== Tyrosine phosphorylation in human K562 leukemia cells treated with imatinib ==

K562 cells carry the BCR-ABL fusion kinase that drives chronic myeloid leukemia. Imatinib binds the ABL kinase domain and blocks its activity. Parental K562 cells were cultured with or without imatinib, and phosphotyrosine peptides were enriched with an engineered SH2 domain and quantified with isobaric tags.

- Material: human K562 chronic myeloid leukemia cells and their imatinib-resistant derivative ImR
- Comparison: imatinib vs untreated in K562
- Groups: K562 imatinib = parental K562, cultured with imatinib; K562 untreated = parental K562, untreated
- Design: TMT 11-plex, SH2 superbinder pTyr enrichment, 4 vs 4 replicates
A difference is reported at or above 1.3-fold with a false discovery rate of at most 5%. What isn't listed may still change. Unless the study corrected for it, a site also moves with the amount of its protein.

Of 1141 phosphorylation sites compared, 28 were higher and 101 lower in “K562 imatinib” than in “K562 untreated”.

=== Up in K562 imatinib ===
Symbol	Site	Accession	Protein name	Fold	Replicates agreeing	q
NES	Y928	P48681	Nestin	3.1×	2/2	0.04
MCM7	Y600	P33993	DNA replication licensing factor MCM7	2.8×	4/4	0.001
DOK1	Y377	Q99704	Docking protein 1	2.7×	4/4	0.0008
KRT8	Y267	P05787	Keratin, type II cytoskeletal 8	2.5×	4/4	0.004
TJP2	Y265	Q9UDY2	Tight junction protein 2	2.4×	4/4	0.02
HNRNPK	Y323	P61978	Heterogeneous nuclear ribonucleoprotein K	2.4×	4/4	0.005
RBM17	Y194	Q96I25	Splicing factor 45	2.2×	4/4	0.03
MAPK14	Y182	Q16539	Mitogen-activated protein kinase 14	2.2×	4/4	0.04
PRP4K	Y849	Q13523	Serine/threonine-protein kinase PRP4 homolog	2.2×	4/4	0.01
GLMP	Y402	Q8WWB7	Glycosylated lysosomal membrane protein	2.1×	4/4	0.02
RABL6	Y726	Q3YEC7	Rab-like protein 6	2.1×	4/4	0.03
XIAP	Y120	P98170	E3 ubiquitin-protein ligase XIAP	2.1×	4/4	0.04
TJP1	Y1045	Q07157	Tight junction protein 1	2.1×	2/2	0.04
SSBP1	Y73	Q04837	Single-stranded DNA-binding protein, mitochondrial	2.1×	4/4	0.01
ZC3H14	Y372	Q6PJT7	Zinc finger CCCH domain-containing protein 14	2.1×	4/4	0.05
MAP1B	Y1921	P46821	Microtubule-associated protein 1B	2×	4/4	0.03
RPAP3	Y90	Q9H6T3	RNA polymerase II-associated protein 3	2×	4/4	0.02
SECISBP2	Y392	Q96T21	Selenocysteine insertion sequence-binding protein 2	2×	4/4	0.03
SECISBP2L	Y874	Q93073	Selenocysteine insertion sequence-binding protein 2-like	1.9×	4/4	0.03
AXL	Y703	P30530	Tyrosine-protein kinase receptor UFO	1.9×	4/4	0.02
RBM17	Y214	Q96I25	Splicing factor 45	1.9×	4/4	0.04
FAM20B	Y138	O75063	Glycosaminoglycan xylosylkinase	1.7×	4/4	0.04
MAP1B	Y2042	P46821	Microtubule-associated protein 1B	1.7×	4/4	0.04
HNRNPL	Y47	P14866	Heterogeneous nuclear ribonucleoprotein L	1.7×	4/4	0.04
LATS1	Y597	O95835	Serine/threonine-protein kinase LATS1	1.7×	4/4	0.04
ROBO2	Y1176	Q9HCK4	Roundabout homolog 2	1.7×	4/4	0.04
ABL1	Y257	P00519	Tyrosine-protein kinase ABL1	1.7×	4/4	0.03
NUCKS1	S19	Q9H1E3	Nuclear ubiquitous casein and cyclin-dependent kinase substrate 1	1.7×	4/4	0.03

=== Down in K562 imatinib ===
Gene	Residue	Accession	Name	Fold	Replicates agreeing	q
STAT5A	Y682	P42229	Signal transducer and activator of transcription 5A	14×	4/4	1e-05
STAT5A	Y694	P42229	Signal transducer and activator of transcription 5A	13×	4/4	1e-05
BCR	Y561	P11274	Breakpoint cluster region protein	12×	4/4	4e-05
ABL1	Y264	P00519	Tyrosine-protein kinase ABL1	12×	4/4	1e-05
DOCK11	Y57	Q5JSL3	Dedicator of cytokinesis protein 11	6.2×	4/4	5e-05
MAPK1	T185	P28482	Mitogen-activated protein kinase 1	5.9×	4/4	0.0001
BCR	Y598	P11274	Breakpoint cluster region protein	5.9×	4/4	0.0002
ABL1	Y115	P00519	Tyrosine-protein kinase ABL1	5.8×	4/4	0.0005
ARAP3	Y319	Q8WWN8	Arf-GAP with Rho-GAP domain, ANK repeat and PH domain-containing protein 3	5.7×	4/4	0.0001
CRK	Y251	P46108	Adapter molecule crk	5.6×	4/4	0.0006
CD2AP	Y361	Q9Y5K6	CD2-associated protein	5.3×	4/4	0.0004
PLCG1	Y1253	P19174	1-phosphatidylinositol 4,5-bisphosphate phosphodiesterase gamma-1	5.3×	4/4	0.0007
IQGAP2	Y580	Q13576	Ras GTPase-activating-like protein IQGAP2	5.2×	4/4	0.001
VIM	Y117	P08670	Vimentin	4.8×	4/4	0.0002
CBLB	Y763	Q13191	E3 ubiquitin-protein ligase CBL-B	4.7×	4/4	0.0006
WDR62	Y1142	O43379	WD repeat-containing protein 62	4.7×	4/4	0.0007
MPRIP	Y945	Q6WCQ1	Myosin phosphatase Rho-interacting protein	4.6×	4/4	0.0002
PTPN11	Y542	Q06124	Tyrosine-protein phosphatase non-receptor type 11	4.6×	4/4	0.0001
GAB3	Y560	Q8WWW8	GRB2-associated-binding protein 3	4.5×	4/4	0.0004
GAB1	Y627	Q13480	GRB2-associated-binding protein 1	4.5×	4/4	0.0006
ARHGAP35	Y1105	Q9NRY4	Rho GTPase-activating protein 35	4.4×	4/4	0.02
GRB2	Y209	P62993	Growth factor receptor-bound protein 2	4.4×	4/4	0.0004
BCR	Y554	P11274	Breakpoint cluster region protein	4.2×	4/4	0.0002
SH2D2A	Y260	Q9NP31	SH2 domain-containing protein 2A	4.2×	4/4	0.003
LIMA1	Y190	Q9UHB6	LIM domain and actin-binding protein 1	4.2×	2/2	0.02
CBL	Y674	P22681	E3 ubiquitin-protein ligase CBL	4.1×	4/4	0.0007
PKP4	Y421	Q99569	Plakophilin-4	3.9×	2/2	0.03
ABL1	Y393	P00519	Tyrosine-protein kinase ABL1	3.9×	4/4	0.0002
MAPK1	Y187	P28482	Mitogen-activated protein kinase 1	3.8×	2/2	0.01
ITSN2	Y553	Q9NZM3	Intersectin-2	3.7×	4/4	0.0006
ABI1	Y213	Q8IZP0	Abl interactor 1	3.7×	2/2	0.02
AHNAK	Y715	Q09666	Neuroblast differentiation-associated protein AHNAK	3.7×	4/4	0.0003
BCR	Y644	P11274	Breakpoint cluster region protein	3.7×	4/4	0.004
CRKL	Y251	P46109	Crk-like protein	3.7×	4/4	0.0007
TTK	Y374	P33981	Dual specificity protein kinase TTK	3.6×	2/2	0.04
GAB1	Y659	Q13480	GRB2-associated-binding protein 1	3.6×	4/4	0.0002
PABPC1	Y364	P11940	Polyadenylate-binding protein 1	3.5×	4/4	0.007
INPPL1	Y886	O15357	Phosphatidylinositol 3,4,5-trisphosphate 5-phosphatase 2	3.4×	4/4	0.0007
PTPN11	Y580	Q06124	Tyrosine-protein phosphatase non-receptor type 11	3.4×	4/4	0.0003
PRAG1	Y413	Q86YV5	Inactive tyrosine-protein kinase PRAG1	3.3×	4/4	0.0004
STAT5A	Y90	P42229	Signal transducer and activator of transcription 5A	3.3×	2/2	0.01
DYRK1A	Y145	Q13627	Dual specificity tyrosine-phosphorylation-regulated kinase 1A	3.2×	2/2	0.02
GAB2	Y643	Q9UQC2	GRB2-associated-binding protein 2	3.2×	4/4	0.0007
PSMC1	Y25	P62191	26S proteasome regulatory subunit 4	3.1×	4/4	0.0006
INPPL1	Y671	O15357	Phosphatidylinositol 3,4,5-trisphosphate 5-phosphatase 2	3×	2/2	0.03
MAPK3	T202 and/or Y204	P27361	Mitogen-activated protein kinase 3	3×	4/4	0.002
CASS4	Y231	Q9NQ75	Cas scaffolding protein family member 4	3×	4/4	0.003
PKP3	Y390	Q9Y446	Plakophilin-3	2.9×	3/3	0.03
NUFIP2	Y218	Q7Z417	FMR1-interacting protein NUFIP2	2.8×	2/2	0.04
ALDOA	Y3	P04075	Fructose-bisphosphate aldolase A	2.8×	4/4	0.003
TJP1	Y1524	Q07157	Tight junction protein 1	2.7×	4/4	0.003
BCR	Y852	P11274	Breakpoint cluster region protein	2.7×	4/4	0.003
ALKBH3	Y127	Q96Q83	Alpha-ketoglutarate-dependent dioxygenase alkB homolog 3	2.6×	2/2	0.04
SHC1	Y427	P29353	SHC-transforming protein 1	2.6×	4/4	0.003
CDV3	Y244	Q9UKY7	Protein CDV3 homolog	2.6×	4/4	0.003
PPP1R18	Y230	Q6NYC8	Phostensin	2.6×	4/4	0.003
HSPA8	Y41	P11142	Heat shock cognate 71 kDa protein	2.5×	4/4	0.007
TJP1	Y588	Q07157	Tight junction protein 1	2.5×	4/4	0.006
ERBIN	Y884	Q96RT1	Erbin	2.5×	3/3	0.01
AHNAK	Y1469	Q09666	Neuroblast differentiation-associated protein AHNAK	2.5×	4/4	0.002
CSNK2A2	Y13	P19784	Casein kinase II subunit alpha'	2.5×	4/4	0.02
RRM1	Y232	P23921	Ribonucleoside-diphosphate reductase large subunit	2.4×	4/4	0.03
AHNAK	Y836	Q09666	Neuroblast differentiation-associated protein AHNAK	2.4×	4/4	0.004
DCP1B	Y191	Q8IZD4	mRNA-decapping enzyme 1B	2.4×	4/4	0.003
DDX3X	Y104	O00571	ATP-dependent RNA helicase DDX3X	2.4×	4/4	0.002
CTTN	S418	Q14247	Src substrate cortactin	2.4×	4/4	0.002
GTF3C5	Y53	Q9Y5Q8	General transcription factor 3C polypeptide 5	2.3×	4/4	0.004
AHNAK	Y964	Q09666	Neuroblast differentiation-associated protein AHNAK	2.3×	4/4	0.01
LDHB	Y240	P07195	L-lactate dehydrogenase B chain	2.3×	4/4	0.005
NDC80	Y458	O14777	Kinetochore protein NDC80 homolog	2.3×	4/4	0.02
CASS4	Y329	Q9NQ75	Cas scaffolding protein family member 4	2.2×	4/4	0.03
CDK1	T14	P06493	Cyclin-dependent kinase 1	2.2×	4/4	0.01
ABI1	Y23	Q8IZP0	Abl interactor 1	2.2×	4/4	0.009
CTTN	Y334	Q14247	Src substrate cortactin	2.1×	4/4	0.004
NUDC	Y223	Q9Y266	Nuclear migration protein nudC	2.1×	4/4	0.03
PCM1	Y1176	Q15154	Pericentriolar material 1 protein	2.1×	4/4	0.04
CDK1	Y15	P06493	Cyclin-dependent kinase 1	2×	4/4	0.01
SORBS1	Y538	Q9BX66	Sorbin and SH3 domain-containing protein 1	2×	4/4	0.02
INPPL1	Y831	O15357	Phosphatidylinositol 3,4,5-trisphosphate 5-phosphatase 2	2×	4/4	0.03
RAB11A	Y8	P62491	Ras-related protein Rab-11A	2×	4/4	0.02
SH2D2A	Y216	Q9NP31	SH2 domain-containing protein 2A	2×	4/4	0.01
PPP1R12A	Y766	O14974	Protein phosphatase 1 regulatory subunit 12A	1.9×	4/4	0.03
CRKL	Y207	P46109	Crk-like protein	1.9×	4/4	0.008
SND1	Y329	Q7KZF4	Staphylococcal nuclease domain-containing protein 1	1.9×	4/4	0.03
GAB2	Y614 and/or S623	Q9UQC2	GRB2-associated-binding protein 2	1.9×	4/4	0.006
DYRK2	Y382	Q92630	Dual specificity tyrosine-phosphorylation-regulated kinase 2	1.9×	4/4	0.03
INPPL1	Y190	O15357	Phosphatidylinositol 3,4,5-trisphosphate 5-phosphatase 2	1.9×	4/4	0.02
ROCK2	Y722	O75116	Rho-associated protein kinase 2	1.9×	4/4	0.04
PRKCD	Y313	Q05655	Protein kinase C delta type	1.8×	4/4	0.02
LSR	Y406	Q86X29	Lipolysis-stimulated lipoprotein receptor	1.8×	4/4	0.03
TOP2A	S1525	P11388	DNA topoisomerase 2-alpha	1.8×	4/4	0.02
H2BC12	Y41	O60814	Histone H2B type 1-K	1.8×	4/4	0.02
CTTN	Y154	Q14247	Src substrate cortactin	1.8×	4/4	0.03
CTTN	Y453	Q14247	Src substrate cortactin	1.8×	4/4	0.03
LDHA	Y239	P00338	L-lactate dehydrogenase A chain	1.8×	4/4	0.04
NCK1	Y105	P16333	SH2/SH3 adapter protein NCK1	1.8×	4/4	0.02
OPHN1	Y370	O60890	Oligophrenin-1	1.7×	4/4	0.05
RICTOR	Y1330	Q6R327	Rapamycin-insensitive companion of mTOR	1.7×	4/4	0.04
PKP3	Y176	Q9Y446	Plakophilin-3	1.7×	4/4	0.04

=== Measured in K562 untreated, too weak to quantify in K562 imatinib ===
Gene name	Site	Accession	Name	Replicates detected
PPP1R12A	Y890	O14974	Protein phosphatase 1 regulatory subunit 12A	4/4
EIF4B	Y33	P23588	Eukaryotic translation initiation factor 4B	4/4

The largest losses are at core BCR-ABL signalling sites: STAT5A Y694 and Y682, BCR Y554, Y561 and Y598, ABL1 Y115, Y264 and Y393, and sites on the adaptors CRK, GRB2, GAB1, GAB3 and CBL. The ERK2 activation-loop sites MAPK1 T185 and Y187 also drop. This fits direct inhibition of the fusion kinase and its downstream pathways.